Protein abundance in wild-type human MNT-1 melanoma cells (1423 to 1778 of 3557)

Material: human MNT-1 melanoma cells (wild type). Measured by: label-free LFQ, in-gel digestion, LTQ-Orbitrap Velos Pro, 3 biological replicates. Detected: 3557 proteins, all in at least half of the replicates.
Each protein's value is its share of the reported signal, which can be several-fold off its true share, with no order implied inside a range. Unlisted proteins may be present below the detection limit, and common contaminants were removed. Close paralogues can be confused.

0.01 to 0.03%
AAGAB [Q6PD74]; AAK1 [Q2M2I8]; AARS2 [Q5JTZ9]; ABCD3 [P28288]; ADD3 [Q9UEY8]; AKAP12 [Q02952]; ALDH3A2 [P51648]; ANAPC2 [Q9UJX6]; ANKHD1 [Q8IWZ3]; ANKRD28 [O15084]; APBB1 [O00213]; ARHGEF1 [Q92888]; ARID1B [Q8NFD5]; ARL8A/ARL8B [Q96BM9]; ARPC5L [Q9BPX5]; ATP6AP1 [Q15904]; ATP6V1E1 [P36543]; ATP6V1G1 [O75348]; AUP1 [Q9Y679]; BCAR1 [P56945]; BLVRB [P30043]; BPNT1 [O95861]; BRIX1 [Q8TDN6]; BTF3 [P20290]; CARS1 [P49589]; CC2D1B [Q5T0F9]; CDC123 [O75794].
CDC23 [Q9UJX2]; CDC73 [Q6P1J9]; CDK4 [P11802]; CFL2 [Q9Y281]; CHP1 [Q99653]; CISD1 [Q9NZ45]; CLASP1 [Q7Z460]; CLASP2 [O75122]; COMT [P21964]; COPE [O14579]; COPG2 [Q9UBF2]; CPT2 [P23786]; CRMP1 [Q14194]; CRTAP [O75718]; CSTF3 [Q12996]; CUL3 [Q13618]; DAD1 [P61803]; DDI2 [Q5TDH0]; DDX54 [Q8TDD1]; DECR1 [Q16698]; DFFA [O00273]; DHTKD1 [Q96HY7]; DKC1 [O60832]; DNM1L [O00429]; DUSP3 [P51452]; EHD1 [Q9H4M9]; ERAL1 [O75616].
ERAP2 [Q6P179]; EXOC4 [Q96A65]; EXOSC10 [Q01780]; FERMT2 [Q96AC1]; FLII [Q13045]; FLOT1 [O75955]; FOXK1 [P85037]; FYCO1 [Q9BQS8]; GANAB [Q14697]; GATAD2A [Q86YP4]; GATAD2B [Q8WXI9]; GEMIN4 [P57678]; GMPPB [Q9Y5P6]; GNA11 [P29992]; GNB2 [P62879]; GOLIM4 [O00461]; GPS1 [Q13098]; GSTM4/GSTM1 [Q03013]; GTF2E1 [P29083]; GTPBP1 [O00178]; H3C1/H3-3A/H3C15/… [P68431]; HECTD1 [Q9ULT8]; HMGN5 [P82970]; HOOK3 [Q86VS8]; HPF1 [Q9NWY4]; HS2ST1 [Q7LGA3]; HSD17B12 [Q53GQ0].
HSPBP1 [Q9NZL4]; IPO11 [Q9UI26]; ISYNA1 [Q9NPH2]; ITGA9 [Q13797]; ITPKB [P27987]; KIF2A [O00139]; KIF4A [O95239]; KIFBP [Q96EK5]; KIN [O60870]; KLC2 [Q9H0B6]; KPNA3 [O00505]; LARP4B [Q92615]; LIPA [P38571]; LMAN2 [Q12907]; LXN [Q9BS40]; MBNL1 [Q9NR56]; METTL2B/METTL2A [Q6P1Q9]; MMUT [P22033]; MPP1 [Q00013]; MRE11 [P49959]; MRM3 [Q9HC36]; MSTO1 [Q9BUK6]; NADSYN1 [Q6IA69]; NCAPD3 [P42695]; NDUFA10 [O95299]; NDUFA4 [O00483]; NDUFA5 [Q16718].
NDUFS3 [O75489]; NELFA [Q9H3P2]; NEU1 [Q99519]; NF1 [P21359]; NLN [Q9BYT8]; NOC2L [Q9Y3T9]; NRBP1 [Q9UHY1]; NUCB1 [Q02818]; NUF2 [Q9BZD4]; NUP160 [Q12769]; NXN [Q6DKJ4]; OGA [O60502]; OTUB1 [Q96FW1]; OXSR1 [O95747]; PAIP1 [Q9H074]; PAK1 [Q13153]; PCMT1 [P22061]; PDHB [P11177]; PDK4 [Q16654]; PHAX [Q9H814]; PHF6 [Q8IWS0]; PHPT1 [Q9NRX4]; PIGK [Q92643]; PKN2 [Q16513]; POLR2B [P30876]; POMK [Q9H5K3]; POP1 [Q99575].
PPP2R5D [Q14738]; PPP4R1 [Q8TF05]; PRIM1 [P49642]; PROSER2 [Q86WR7]; PRPF4 [O43172]; PRPF40A [O75400]; PSMB4 [P28070]; PTPA [Q15257]; PTRH2 [Q9Y3E5]; PUS7 [Q96PZ0]; RABL6 [Q3YEC7]; RANBP2 [P49792]; RAVER1 [Q8IY67]; RB1 [P06400]; RBM14 [Q96PK6]; RBM25 [P49756]; REPS1 [Q96D71]; RFC1 [P35251]; RFC3 [P40938]; RING1 [Q06587]; RNF40 [O75150]; RNMT [O43148]; RPUSD2 [Q8IZ73]; RUSF1 [Q96GQ5]; SFXN1 [Q9H9B4]; SH3GLB2 [Q9NR46]; SLC16A1 [P53985].
SMARCD1 [Q96GM5]; SMCHD1 [A6NHR9]; SPCS3 [P61009]; SRPK2 [P78362]; SRPRB [Q9Y5M8]; SRSF1 [Q07955]; SRSF5 [Q13243]; STIM1 [Q13586]; STK26 [Q9P289]; STRN [O43815]; STRN3 [Q13033]; SYMPK [Q92797]; TBC1D15 [Q8TC07]; TBC1D16 [Q8TBP0]; TELO2 [Q9Y4R8]; THOC2 [Q8NI27]; THOP1 [P52888]; TM9SF4 [Q92544]; TMCO1 [Q9UM00]; TOE1 [Q96GM8]; TOR1AIP2 [Q8NFQ8]; TPM4 [P67936]; TRIP10 [Q15642]; TUBA1C [Q9BQE3]; TXNL1 [O43396]; UBE2K [P61086]; UBE2Q1 [Q7Z7E8].
UBE4B [O95155]; UBQLN4 [Q9NRR5]; UBR7 [Q8N806]; UQCRFS1/UQCRFS1P1 [P47985]; VAPA [Q9P0L0]; VMP1 [Q96GC9]; VPS13C [Q709C8]; VPS29 [Q9UBQ0]; VPS52 [Q8N1B4]; WASHC5 [Q12768]; WDHD1 [O75717]; WDR55 [Q9H6Y2]; WDR77 [Q9BQA1]; WDR81 [Q562E7]; XRCC1 [P18887]; YTHDF2 [Q9Y5A9].

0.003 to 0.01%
AAR2 [Q9Y312]; AARSD1 [Q9BTE6]; ABRAXAS2 [Q15018]; ACADSB [P45954]; ADAM10 [O14672]; AGFG1 [P52594]; AIFM2 [Q9BRQ8]; ANAPC1 [Q9H1A4]; AP3M2 [P53677]; APPL1 [Q9UKG1]; ARHGEF2 [Q92974]; ARIH1 [Q9Y4X5]; ARIH2 [O95376]; ATL2 [Q8NHH9]; ATP11A [P98196].
ATP2B1 [P20020]; BCAP31 [P51572]; CA14 [Q9ULX7]; CAPN2 [P17655]; CC2D1A [Q6P1N0]; CCAR1 [Q8IX12]; CLCN7 [P51798]; CLIC4 [Q9Y696]; CLIP1 [P30622]; CNOT3 [O75175]; COG3 [Q96JB2]; COX6C [P09669]; CRNKL1 [Q9BZJ0]; CSTF2 [P33240]; CYC1 [P08574].
DDX27 [Q96GQ7]; DPM1 [O60762]; EFL1 [Q7Z2Z2]; EIF1AX/EIF1AY [P47813]; EIF2B2 [P49770]; ELP2 [Q6IA86]; EPB41L3 [Q9Y2J2]; ESD [P10768]; ETNK1 [Q9HBU6]; EXOSC9 [Q06265]; FAM114A1 [Q8IWE2]; FGD4 [Q96M96]; FTSJ3 [Q8IY81]; FUS [P35637]; GCC1 [Q96CN9].
GDAP1 [Q8TB36]; GFUS [Q13630]; GGA1 [Q9UJY5]; GIT1 [Q9Y2X7]; GOLM1 [Q8NBJ4]; GRHPR [Q9UBQ7]; GTF3C3 [Q9Y5Q9]; GTF3C4 [Q9UKN8]; GYS1 [P13807]; HEATR1 [Q9H583]; HIP1R [O75146]; HLA-B [P01889]; HTT [P42858]; IFT25 [Q9Y547]; IGF2BP3 [O00425].
IK [Q13123]; ILK [Q13418]; INTS3 [Q68E01]; JMJD6 [Q6NYC1]; KDM3B [Q7LBC6]; KIF13B [Q9NQT8]; KPNA1 [P52294]; LAMB1 [P07942]; LNPK [Q9C0E8]; MCCC1 [Q96RQ3]; MECP2 [P51608]; METTL9 [Q9H1A3]; MICAL2 [O94851]; MOV10 [Q9HCE1]; MRPS35 [P82673].
MTR [Q99707]; MYO18A [Q92614]; MYO6 [Q9UM54]; NCAPG2 [Q86XI2]; NDUFA9 [Q16795]; NDUFB11 [Q9NX14]; NDUFV3 [P56181]; NHLRC2 [Q8NBF2]; NIF3L1 [Q9GZT8]; NMD3 [Q96D46]; NUP133 [Q8WUM0]; NUP153 [P49790]; OSBPL9 [Q96SU4]; PAAF1 [Q9BRP4]; PACSIN3 [Q9UKS6].
PAF1 [Q8N7H5]; PC [P11498]; PCNP [Q8WW12]; PDCD10 [Q9BUL8]; PDE4DIP [Q5VU43]; PFKFB2 [O60825]; POLR1B [Q9H9Y6]; PPIF [P30405]; PPIP5K2 [O43314]; PPP2R5E [Q16537]; PPP4R3A [Q6IN85]; PPP5C [P53041]; PRCP [P42785]; PREB [Q9HCU5]; PRRC2A [P48634].
PSMD8 [P48556]; PSME1 [Q06323]; PTBP3 [O95758]; PUM2 [Q8TB72]; QPRT [Q15274]; RAB10 [P61026]; RAB11FIP1 [Q6WKZ4]; RANBP9 [Q96S59]; RBMX/RBMXL1 [P38159]; REPIN1 [Q9BWE0]; RETREG2 [Q8NC44]; RIPOR1 [Q6ZS17]; RMDN3 [Q96TC7]; RPRD2 [Q5VT52]; RRP12 [Q5JTH9].
SAMHD1 [Q9Y3Z3]; SDCBP [O00560]; SF3A2 [Q15428]; SHMT1 [P34896]; SLC33A1 [O00400]; SLFN5 [Q08AF3]; SNRPD2 [P62316]; SNX3 [O60493]; SPAG5 [Q96R06]; SPTBN1 [Q01082]; SRPRA [P08240]; SSRP1 [Q08945]; STAG2 [Q8N3U4]; STRIP1 [Q5VSL9]; TAP1 [Q03518].
TBC1D13 [Q9NVG8]; TCEA1 [P23193]; THUMPD3 [Q9BV44]; TPCN2 [Q8NHX9]; TTI1 [O43156]; TUBGCP2 [Q9BSJ2]; UBLCP1 [Q8WVY7]; UPF2 [Q9HAU5]; VAPB [O95292]; VPS45 [Q9NRW7]; VPS53 [Q5VIR6]; WDR36 [Q8NI36]; YTHDC2 [Q9H6S0]; ZC3H4 [Q9UPT8]; ZC3HAV1 [Q7Z2W4].
ZRANB2 [O95218].